**Inositol-tetrakisphosphate 1-kinase (ITPK1) in Bos taurus**

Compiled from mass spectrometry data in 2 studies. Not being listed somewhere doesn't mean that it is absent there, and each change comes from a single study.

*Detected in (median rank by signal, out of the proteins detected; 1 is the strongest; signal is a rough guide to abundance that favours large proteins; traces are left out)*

• corpus luteum: #1000 of 1700 (1 study)
• cumulus cells: #1400 of 2100 (1 study)

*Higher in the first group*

• estrous cycle day 3-4 vs day 1-2 [corpus luteum of German Fleckvieh dairy cows]: 1.6× (n=8)